**SPAC1952.08c (Pyridoxamine 5'-phosphate oxidase C1952.08c homolog) in Schizosaccharomyces pombe**

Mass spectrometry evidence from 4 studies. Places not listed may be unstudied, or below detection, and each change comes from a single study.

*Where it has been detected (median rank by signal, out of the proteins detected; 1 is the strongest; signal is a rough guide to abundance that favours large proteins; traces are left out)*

  cultured cells  #1600 of 2400 (3 studies, 1000 to 1700)

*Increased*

  phosphate-free medium for 12 h vs before starvation — Schizosaccharomyces pombe whole-cell lysates — 1.4×
  phosphate-free medium for 24 h vs before starvation — Schizosaccharomyces pombe whole-cell lysates — 1.3×